TXNRD1 – Thioredoxin reductase 1, cytoplasmic, Felis catus

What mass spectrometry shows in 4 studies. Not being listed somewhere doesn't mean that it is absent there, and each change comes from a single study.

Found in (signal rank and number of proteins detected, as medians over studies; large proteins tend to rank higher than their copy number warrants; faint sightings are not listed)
  renal cortex  no. 400 of 2600 (1 study)
  brain  no. 350 of 1300 (1 study)
  renal medulla  no. 570 of 2400 (1 study)
  oocytes  no. 1000 of 3200 (1 study)
  skeletal muscle  no. 1200 of 2100 (1 study)